Title: Fbxw9, F-box/WD repeat-containing protein 9 in Mus musculus

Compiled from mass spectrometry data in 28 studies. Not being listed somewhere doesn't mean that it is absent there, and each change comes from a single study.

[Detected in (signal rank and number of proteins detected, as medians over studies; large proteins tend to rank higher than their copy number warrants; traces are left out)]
mini-oocytes; #1500 of 6000 (1 study)
primary neurons; #2200 of 9200 (1 study)
testis; #2300 of 5900 (5 studies, 1600 to 6200)
podocytes; #3200 of 7400 (1 study)
large intestine; #3200 of 7300 (1 study)
cortical neurons; #3600 of 6500 (2 studies)
kidney; #4600 of 11000 (1 study)
hippocampal neurons; #4200 of 8000 (1 study)
gonadal adipose tissue; #4100 of 6400 (1 study)
liver; #4800 of 8600 (5 studies, 3600 to 5700)
MH22a cells; #4200 of 6300 (1 study)
lung fibroblasts; #4800 of 7100 (1 study)
spinal cord stem cell cultures; #5000 of 7700 (1 study)
brain; #6700 of 9900 (1 study)

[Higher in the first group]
epiblast-like cells differentiated for 48 h from mouse J1 embryonic stem cells vs naive mouse J1 embryonic stem cells cultured in 2i/LIF | epiblast-like cells (48 h differentiation) vs naive embryonic stem cells, both wild type | 15-fold (n=3)
mouse kidney medullary (KM) cells | ethanol vs untreated, in Bbs4 knockout cells | quantified only in Bbs4 KO EtOH (n=3)
quiescent primary lung fibroblasts from mice, grown to confluence in culture | 32 °C vs 37 °C, both in 350 mOsm/l medium | 1.6-fold (n=2)
neocortex lysate of CD-1 mice | E15.5 vs E14 | 2.2-fold (n=3)
neocortex lysate of CD-1 mice | P0 vs E17 | 2-fold (n=3)

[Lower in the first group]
brain of C57BL/6J mice | 4 weeks vs 1 week of age | 3.3-fold (n=9)
mouse E14Tg2a embryonic stem cells | serum/LIF steady state vs 2iL ground state | quantified only in 2iL ground state (n=3)
mouse E14Tg2a embryonic stem cells | 2iL to serum/LIF for 1 day vs 2iL | quantified only in 2iL ground state (n=3)
mouse E14Tg2a embryonic stem cells | 2iL to serum/LIF for 3 days vs 2iL | quantified only in 2iL ground state (n=3)
quiescent primary lung fibroblasts from mice, grown to confluence in culture | 450 mOsm/l medium vs 350 mOsm/l control, both at 37 °C | 1.3-fold (n=2)
oocytes isolated from mouse ovaries | postnatal day 5 vs day 2 | 1.9-fold (n=6)

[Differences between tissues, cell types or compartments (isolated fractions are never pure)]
Mus musculus | brain capillary fraction vs whole brain lysate | 2.5-fold higher (n=4)

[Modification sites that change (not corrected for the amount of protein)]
S18 phosphorylation (F8VPX2): mouse 3T3-L1 adipocytes differentiated in culture | dexamethasone vs untreated, both insulin-stimulated | 1.5-fold lower (n=4)
S18 phosphorylation (F8VPX2): mouse 3T3-L1 adipocytes differentiated in culture | dexamethasone vs untreated, both unstimulated | 1.7-fold lower (n=4)
S18 phosphorylation (F8VPX2): quiescent primary lung fibroblasts from mice, grown to confluence in culture | 32 °C vs 37 °C, both in 350 mOsm/l medium | 1.7-fold higher (n=2)
S51 phosphorylation (F8VPX2): quiescent primary lung fibroblasts from mice, grown to confluence in culture | 32 °C vs 37 °C, both in 350 mOsm/l medium | 1.7-fold higher (n=2)